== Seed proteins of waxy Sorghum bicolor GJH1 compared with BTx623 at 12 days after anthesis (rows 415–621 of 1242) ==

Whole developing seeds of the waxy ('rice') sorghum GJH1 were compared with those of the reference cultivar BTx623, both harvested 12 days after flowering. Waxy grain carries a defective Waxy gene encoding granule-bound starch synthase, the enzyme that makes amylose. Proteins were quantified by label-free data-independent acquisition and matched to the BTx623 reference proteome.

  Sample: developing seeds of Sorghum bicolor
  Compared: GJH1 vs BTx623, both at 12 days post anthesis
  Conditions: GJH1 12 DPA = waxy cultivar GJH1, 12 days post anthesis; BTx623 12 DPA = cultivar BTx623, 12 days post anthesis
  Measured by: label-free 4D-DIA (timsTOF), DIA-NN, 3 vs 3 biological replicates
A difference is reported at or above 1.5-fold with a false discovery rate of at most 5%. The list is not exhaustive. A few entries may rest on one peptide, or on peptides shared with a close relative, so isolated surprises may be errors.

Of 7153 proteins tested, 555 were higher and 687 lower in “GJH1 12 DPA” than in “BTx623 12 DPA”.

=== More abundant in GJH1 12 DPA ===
CASP-like protein (SORBI_3009G100900): 2.3x, 3/3 agree; DUF674 domain-containing protein (SORBI_3009G017000): 2.3x, 3/3 agree; Uncharacterized protein (SORBI_3001G399100): 2.3x, 3/3 agree; cysteine dioxygenase (SORBI_3006G258300): 2.3x, 3/3 agree; Phosphoglycerate mutase-like protein 4 (SORBI_3005G026600): 2.3x, 3/3 agree; Uncharacterized protein (SORBI_3003G130400): 2.3x, 3/3 agree; Equilibrative nucleoside transporter 1 (SORBI_3007G073700): 2.3x, 3/3 agree; Uncharacterized protein (SORBI_3007G225400): 2.3x, 3/3 agree.
Ribosome biogenesis protein NOP53 (SORBI_3009G040500): 2.3x, 2/2 agree; phosphopyruvate hydratase (SORBI_3002G186900): 2.3x, 3/3 agree; Mitochondrial glycoprotein (SORBI_3003G310600): 2.3x, 3/3 agree; phosphopyruvate hydratase (SORBI_3010G026925): 2.3x, 3/3 agree; F-box domain-containing protein (SORBI_3002G059600): 2.2x, 3/3 agree; glucan endo-1,3-beta-D-glucosidase (SORBI_3004G313200): 2.2x, 3/3 agree; J domain-containing protein (SORBI_3001G405800): 2.2x, 3/3 agree; Glyceraldehyde-3-phosphate dehydrogenase (SORBI_3004G205100): 2.2x, 3/3 agree.
JmjC domain-containing protein (SORBI_3007G210801): 2.2x, 3/3 agree; Senescence domain-containing protein (SORBI_3010G267600): 2.2x, 3/3 agree; Uncharacterized protein (SORBI_3001G388100): 2.2x, 3/3 agree; LIMR family protein (SORBI_3010G017800): 2.2x, 3/3 agree; EF-hand domain-containing protein (SORBI_3004G080800): 2.2x, 3/3 agree; tryptophan synthase (SORBI_3001G056601): 2.2x, 3/3 agree; Glycosyltransferase 6 (SORBI_3005G144500): 2.2x, 3/3 agree; Kinesin-like calmodulin-binding protein (SORBI_3006G257200): 2.2x, 3/3 agree.
Tocopherol cyclase (SORBI_3004G125800): 2.2x, 3/3 agree; Ran guanine nucleotide release factor (SORBI_3006G106000): 2.2x, 3/3 agree; NADH:flavin oxidoreductase/NADH oxidase N-terminal domain-containing protein (SORBI_3004G180500): 2.2x, 3/3 agree; Uncharacterized protein (SORBI_3009G009900): 2.2x, 3/3 agree; Longin domain-containing protein (SORBI_3003G438200): 2.2x, 3/3 agree; Peptidase A1 domain-containing protein (SORBI_3003G419500): 2.2x, 3/3 agree; chorismate mutase (SORBI_3007G141500): 2.1x, 2/2 agree; Cell wall hydroxyproline-rich glycoprotein (SORBI_3003G205600): 2.1x, 3/3 agree.
Uncharacterized protein (SORBI_3006G210500): 2.1x, 3/3 agree; glutathione transferase (SORBI_3001G514400): 2.1x, 3/3 agree; Uncharacterized protein (SORBI_3001G013500): 2.1x, 3/3 agree; GRAM domain-containing protein (SORBI_3008G095000): 2.1x, 3/3 agree; Calcyclin-binding protein (SORBI_3003G301000): 2.1x, 3/3 agree; Uncharacterized protein (SORBI_3002G367600): 2.1x, 3/3 agree; Xyloglucan endotransglucosylase/hydrolase (SORBI_3007G090463): 2.1x, 3/3 agree; Endoglucanase (SORBI_3010G106100): 2.1x, 3/3 agree.
Mediator of RNA polymerase II transcription subunit 20 (MED20): 2.1x, 3/3 agree; RNA 3'-terminal phosphate cyclase domain-containing protein (SORBI_3002G238000): 2.1x, 2/2 agree; Uncharacterized protein (SORBI_3002G084800): 2.1x, 3/3 agree; NADP-dependent oxidoreductase domain-containing protein (SORBI_3003G222300): 2.1x, 3/3 agree; Ubiquitin-like domain-containing protein (SORBI_3003G152600): 2.1x, 3/3 agree; Protein groES (SORBI_3002G393400): 2.1x, 3/3 agree; Ataxin-2 C-terminal domain-containing protein (SORBI_3009G100800): 2.1x, 3/3 agree; GPI-anchored protein LLG1-like domain-containing protein (SORBI_3004G257300): 2.1x, 3/3 agree.
Oleosin (SORBI_3009G241900): 2.1x, 3/3 agree; Flavin-containing monooxygenase (SORBI_3008G064100): 2.1x, 3/3 agree; Uncharacterized protein (SORBI_3002G309100): 2.1x, 3/3 agree; CBS domain-containing protein (SORBI_3006G013800): 2.1x, 3/3 agree; Uncharacterized protein (SORBI_3009G168800): 2.1x, 3/3 agree; Uncharacterized protein (SORBI_3010G007200): 2.1x, 3/3 agree; Cardiolipin synthase N-terminal domain-containing protein (SORBI_3007G101300): 2.1x, 3/3 agree; Bifunctional inhibitor/plant lipid transfer protein/seed storage helical domain-containing protein (SORBI_3009G071900): 2.1x, 3/3 agree.
Peroxidase (SORBI_3001G277000): 2.1x, 3/3 agree; Coronatine-insensitive protein 1 (SORBI_3001G426900): 2.1x, 3/3 agree; Uncharacterized protein (SORBI_3001G017500): 2.1x, 3/3 agree; soluble epoxide hydrolase (SORBI_3003G116700): 2x, 3/3 agree; Oleosin (SORBI_3001G544400): 2x, 3/3 agree; phosphopyruvate hydratase (SORBI_3010G027000): 2x, 3/3 agree; Protein kinase domain-containing protein (SORBI_3007G163400): 2x, 3/3 agree; Stress-related protein (SORBI_3002G412800): 2x, 3/3 agree.
Uncharacterized protein (SORBI_3007G207500): 2x, 3/3 agree; Neprosin PEP catalytic domain-containing protein (SORBI_3001G047200): 2x, 3/3 agree; E2 ubiquitin-conjugating enzyme (SORBI_3009G164100): 2x, 3/3 agree; Glycosyltransferase (SORBI_3006G024000): 2x, 3/3 agree; Phosphoglycerate kinase (SORBI_3004G055200): 2x, 3/3 agree; Uncharacterized protein (SORBI_3003G283700): 2x, 3/3 agree; Uncharacterized protein (SORBI_3001G428500): 2x, 3/3 agree; Uncharacterized protein (SORBI_3004G069500): 2x, 3/3 agree.
Prefoldin subunit 2 (SORBI_3007G045201): 2x, 3/3 agree; Fe2OG dioxygenase domain-containing protein (SORBI_3010G059800): 2x, 3/3 agree; YTH domain-containing family protein (SORBI_3001G498200): 2x, 3/3 agree; Phytocyanin domain-containing protein (SORBI_3003G320500): 2x, 3/3 agree; SMP domain-containing protein (SORBI_3001G497700): 2x, 3/3 agree; Histone H2A (SORBI_3002G329900): 2x, 3/3 agree; Clp R domain-containing protein (SORBI_3004G066500): 2x, 3/3 agree; D-isomer specific 2-hydroxyacid dehydrogenase NAD-binding domain-containing protein (SORBI_3001G316200): 2x, 3/3 agree.
DUF7798 domain-containing protein (SORBI_3001G097500): 2x, 3/3 agree; Uncharacterized protein (SORBI_3010G038700): 2x, 3/3 agree; Caleosin (SORBI_3006G143600): 2x, 3/3 agree; Bifunctional inhibitor/plant lipid transfer protein/seed storage helical domain-containing protein (SORBI_3006G089700): 2x, 3/3 agree; Uncharacterized protein (SORBI_3010G169100): 2x, 3/3 agree; Peptidase A1 domain-containing protein (SORBI_3006G274200): 2x, 3/3 agree; Glutathione peroxidase (SORBI_3010G067100): 2x, 3/3 agree; Phenylalanine ammonia-lyase (SORBI_3004G220400): 1.9x, 3/3 agree.
Phosphoinositide phospholipase C (SORBI_3009G027800): 1.9x, 3/3 agree; DUF952 domain-containing protein (SORBI_3001G188900): 1.9x, 3/3 agree; Peptidase A1 domain-containing protein (SORBI_3008G184400): 1.9x, 3/3 agree; Ataxin-2 C-terminal domain-containing protein (SORBI_3002G405600): 1.9x, 3/3 agree; Carotene epsilon-monooxygenase, chloroplastic (SORBI_3001G308200): 1.9x, 3/3 agree; Trans-cinnamate 4-monooxygenase (CYP73A33): 1.9x, 3/3 agree; FAD-binding PCMH-type domain-containing protein (SORBI_3002G107400): 1.9x, 3/3 agree; Senescence domain-containing protein (SORBI_3001G440200): 1.9x, 3/3 agree.
Pectinesterase (SORBI_3006G086900): 1.9x, 3/3 agree; Uncharacterized protein (SORBI_3005G170100): 1.9x, 3/3 agree; Uncharacterized protein (SORBI_3004G281700): 1.9x, 3/3 agree; Subtilisin-like protease (SORBI_3001G320000): 1.9x, 3/3 agree; Glycosyltransferase (SORBI_3010G048600): 1.9x, 3/3 agree; Uncharacterized protein (SORBI_3010G061800): 1.9x, 3/3 agree; Knottins-like domain-containing protein (SORBI_3007G075250): 1.9x, 3/3 agree.

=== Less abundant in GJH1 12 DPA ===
Chlorophyll a-b binding protein, chloroplastic (SORBI_3001G177000): 2.5x, 3/3 agree; Bifunctional inhibitor/plant lipid transfer protein/seed storage helical domain-containing protein (SORBI_3004G291500): 2.5x, 2/2 agree; PsbP C-terminal domain-containing protein (SORBI_3003G221700): 2.5x, 3/3 agree; AB hydrolase-1 domain-containing protein (SORBI_3001G484100): 2.5x, 2/2 agree; DUF6817 domain-containing protein (SORBI_3004G354500): 2.5x, 3/3 agree; Beta-glucosidase (SORBI_3001G089000): 2.5x, 3/3 agree; Expansin (SORBI_3001G033300): 2.5x, 3/3 agree; L-ascorbate oxidase (SORBI_3002G314800): 2.5x, 3/3 agree.
Uncharacterized protein (SORBI_3006G228000): 2.5x, 3/3 agree; NAD-dependent epimerase/dehydratase domain-containing protein (SORBI_3006G227200): 2.5x, 2/2 agree; HMA domain-containing protein (SORBI_3002G370100): 2.5x, 3/3 agree; PsbP C-terminal domain-containing protein (SORBI_3003G328200): 2.5x, 3/3 agree; 23 kDa subunit of oxygen evolving system of photosystem II (SORBI_3002G030200): 2.4x, 3/3 agree; Photosystem II CP47 reaction center protein (psbB): 2.4x, 3/3 agree; Uncharacterized protein (SORBI_3008G136000): 2.4x, 3/3 agree; Exopolygalacturonase (SORBI_3003G226000): 2.4x, 3/3 agree.
hydroperoxide dehydratase (SORBI_3001G077400): 2.4x, 3/3 agree; galactinol--sucrose galactosyltransferase (SORBI_3001G044800): 2.4x, 3/3 agree; DUF7866 domain-containing protein (SORBI_3008G070100): 2.4x, 3/3 agree; Small ribosomal subunit protein uS3c (rps3): 2.4x, 3/3 agree; 50S ribosomal protein L31 (SORBI_3003G230400): 2.4x, 3/3 agree; PABS domain-containing protein (SORBI_3004G016000): 2.4x, 3/3 agree; Cytochrome b6-f complex subunit 4 (petD): 2.4x, 3/3 agree; Bifunctional inhibitor/plant lipid transfer protein/seed storage helical domain-containing protein (SORBI_3001G541300): 2.4x, 3/3 agree.
Glycine-rich protein (SORBI_3001G138800): 2.4x, 3/3 agree; Photosystem I iron-sulfur center (psaC): 2.4x, 3/3 agree; Large ribosomal subunit protein uL13c (SORBI_3003G295800): 2.4x, 3/3 agree; Bifunctional inhibitor/plant lipid transfer protein/seed storage helical domain-containing protein (SORBI_3005G212000): 2.4x, 3/3 agree; Chlorophyll a-b binding protein, chloroplastic (SORBI_3002G288300): 2.4x, 3/3 agree; Peroxidase (SORBI_3001G080200): 2.4x, 3/3 agree; Uncharacterized protein (SORBI_3007G041000): 2.4x, 3/3 agree; Rapid alkalinization factor 1 (SORBI_3003G117500): 2.4x, 3/3 agree.
Hyaluronan/mRNA-binding protein domain-containing protein (SORBI_3009G253400): 2.4x, 3/3 agree; Glyceraldehyde-3-phosphate dehydrogenase (SORBI_3006G105900): 2.3x, 3/3 agree; Strictosidine synthase conserved region domain-containing protein (SORBI_3001G310500): 2.3x, 3/3 agree; Threonylcarbamoyladenosine tRNA methylthiotransferase (SORBI_3006G084000): 2.3x, 3/3 agree; Peroxidase (SORBI_3003G436800): 2.3x, 3/3 agree; Esterase (SORBI_3010G044900): 2.3x, 3/3 agree; Large ribosomal subunit protein bL27c (SORBI_3003G408000): 2.3x, 3/3 agree; RRM domain-containing protein (SORBI_3007G069700): 2.3x, 3/3 agree.
Cysteine proteinase inhibitor (SORBI_3009G182000): 2.3x, 3/3 agree; Uncharacterized protein (SORBI_3004G211400): 2.3x, 3/3 agree; Chlorophyll a-b binding protein, chloroplastic (SORBI_3002G338000): 2.3x, 3/3 agree; Lysosomal Pro-X carboxypeptidase (SORBI_3010G208400): 2.3x, 2/2 agree; DRBM domain-containing protein (SORBI_3007G118000): 2.3x, 2/2 agree; rhamnogalacturonan endolyase (SORBI_3007G173300): 2.3x, 3/3 agree; NADPH-protochlorophyllide oxidoreductase (SORBI_3001G206200): 2.3x, 3/3 agree; Phosphoribulokinase (SORBI_3004G272100): 2.3x, 3/3 agree.
Tyrosinase copper-binding domain-containing protein (SORBI_3007G068300): 2.3x, 3/3 agree; Uncharacterized protein (SORBI_3002G119500): 2.3x, 3/3 agree; Transcription initiation factor TFIID subunit 15b (SORBI_3003G058900): 2.3x, 3/3 agree; Dipeptidylpeptidase IV N-terminal domain-containing protein (SORBI_3006G009100): 2.3x, 3/3 agree; Large ribosomal subunit protein uL5c (SORBI_3001G524900): 2.3x, 3/3 agree; Cyanobacterial aminoacyl-tRNA synthetase CAAD domain-containing protein (SORBI_3004G249800): 2.3x, 3/3 agree; Cathepsin propeptide inhibitor domain-containing protein (SORBI_3001G460900): 2.3x, 3/3 agree; Leucine-rich repeat-containing N-terminal plant-type domain-containing protein (SORBI_3007G211400): 2.3x, 3/3 agree.
Nicotianamine synthase (SORBI_3001G151400): 2.3x, 3/3 agree; Glycosyltransferase (SORBI_3009G205600): 2.3x, 3/3 agree; FAD/NAD(P)-binding domain-containing protein (SORBI_3005G154000): 2.3x, 3/3 agree; G10 protein (SORBI_3009G165800): 2.3x, 3/3 agree; 14-3-3 domain-containing protein (SORBI_3007G134000): 2.3x, 2/2 agree; HMG-Y-related protein A (SORBI_3007G132900): 2.3x, 3/3 agree; Peroxidase (SORBI_3006G110700): 2.2x, 3/3 agree; 60S acidic ribosomal protein P2A (SORBI_3009G242300): 2.2x, 3/3 agree.
Purple acid phosphatase (SORBI_3008G037000): 2.2x, 3/3 agree; Basic secretory protease (SORBI_3001G209200): 2.2x, 3/3 agree; Uncharacterized protein (SORBI_3001G300700): 2.2x, 3/3 agree; Peptidase A1 domain-containing protein (SORBI_3003G208800): 2.2x, 3/3 agree; Uncharacterized protein (SORBI_3002G122000): 2.2x, 3/3 agree; Putative magnesium-protoporphyrin IX methyltransferase (131L1.2): 2.2x, 3/3 agree; Aconitate hydratase (SORBI_3006G000100): 2.2x, 3/3 agree; glucan endo-1,3-beta-D-glucosidase (SORBI_3002G314500): 2.2x, 3/3 agree.
Small ribosomal subunit protein uS7cz/uS7cy (rps7-A): 2.2x, 3/3 agree; Arginine/serine-rich splicing factor RSZ21 transcript I (RSZ21): 2.2x, 3/3 agree; ribulose-phosphate 3-epimerase (SORBI_3001G491000): 2.2x, 3/3 agree; 33 kDa subunit of oxygen evolving system of photosystem II (SORBI_3010G241000): 2.2x, 3/3 agree; Cytochrome P450 (SORBI_3001G362900): 2.2x, 3/3 agree; GAT domain-containing protein (SORBI_3009G172400): 2.2x, 3/3 agree; Small ribosomal subunit protein uS4c (rps4): 2.2x, 3/3 agree; DUF6598 domain-containing protein (SORBI_3009G007700): 2.2x, 3/3 agree.
GDSL esterase/lipase (SORBI_3010G270800): 2.2x, 3/3 agree; hydroperoxide dehydratase (SORBI_3004G093200): 2.2x, 3/3 agree; Uncharacterized protein (SORBI_3003G399000): 2.2x, 3/3 agree; Calcineurin-like phosphoesterase domain-containing protein (SORBI_3002G275900): 2.2x, 3/3 agree; tryptophan--tRNA ligase (SORBI_3003G292300): 2.2x, 3/3 agree; Subtilisin-like protease (SORBI_3001G081100): 2.2x, 3/3 agree; Beta-amylase (SORBI_3002G329500): 2.2x, 3/3 agree; Late embryogenesis abundant protein LEA-2 subgroup domain-containing protein (SORBI_3005G015700): 2.2x, 3/3 agree.
Aldehyde dehydrogenase 1 (SORBI_3003G203500): 2.2x, 3/3 agree; CHL: 2.2x, 3/3 agree; Phospholipase A1 (SORBI_3003G239500): 2.1x, 3/3 agree; AT-hook motif nuclear-localized protein (SORBI_3002G249000): 2.1x, 3/3 agree; Lysosomal beta A mannosidase (SORBI_3009G126000): 2.1x, 3/3 agree; PB1 domain-containing protein (SORBI_3004G340100): 2.1x, 3/3 agree; PHD-type domain-containing protein (SORBI_3010G010700): 2.1x, 2/2 agree; C3H1-type domain-containing protein (SORBI_3005G018050): 2.1x, 3/3 agree.
Alpha-galactosidase (SORBI_3001G208100): 2.1x, 3/3 agree; ACT domain-containing protein ACR (SORBI_3001G252000): 2.1x, 3/3 agree; Subtilisin-chymotrypsin inhibitor-2A (SORBI_3009G009800): 2.1x, 3/3 agree; Ketose-bisphosphate aldolase class-II family protein (SORBI_3010G106900): 2.1x, 3/3 agree; G10 protein (SORBI_3003G362400): 2.1x, 3/3 agree; Photosystem I reaction center subunit III (SORBI_3001G070500): 2.1x, 3/3 agree; Insulin degrading enzyme (SORBI_3003G316300): 2.1x, 3/3 agree; Photosystem I reaction center subunit II, chloroplastic (SORBI_3001G046900): 2.1x, 3/3 agree.